# Apoptosis inhibitor 5 homolog (cass) in Drosophila melanogaster

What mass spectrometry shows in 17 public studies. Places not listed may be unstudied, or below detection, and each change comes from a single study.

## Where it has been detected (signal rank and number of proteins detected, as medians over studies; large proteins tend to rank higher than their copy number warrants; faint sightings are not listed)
• S2R+ cells [rank 500 of 4200 (1 study)]
• prepupa [rank 860 of 6900 (1 study)]
• S2 cells (Drosophila melanogaster with Cricket paralysis virus) [rank 490 of 1400 (1 study)]
• S2 cells [rank 490 of 1400 (1 study)]
• head [rank 1200 of 4600 (4 studies, 320 to 1500)]
• larva [rank 1500 of 5100 (2 studies, 700 to 2200)]
• midgut [rank 1100 of 2400 (1 study)]
• whole body [rank 1700 of 4900 (2 studies, 1300 to 2200)]
• preblastoderm embryo extract [rank 1300 of 2500 (1 study)]
• flight muscle [rank 1300 of 2200 (1 study)]
• testis [rank 2400 of 5700 (1 study)]

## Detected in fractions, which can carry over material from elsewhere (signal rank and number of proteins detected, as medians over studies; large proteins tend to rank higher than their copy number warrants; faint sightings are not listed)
• L2-4 cells, chromatin [rank 260 of 3400 (1 study)]
• embryo, nucleus [rank 270 of 3600 (1 study)]
• L2-4 cells, soluble nuclear extract [rank 500 of 3800 (1 study)]
• L2-4 cells, final pellet [rank 720 of 3300 (1 study)]
• Kc167 cells, nucleus [rank 880 of 3600 (1 study)]
• L2-4 cells, membranes [rank 980 of 3900 (1 study)]

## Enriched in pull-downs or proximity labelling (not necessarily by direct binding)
• oligo-dT polyA+ RNA pull-downs from Drosophila S2 cells; UV crosslinked vs non-crosslinked: 4.9-fold (n=3)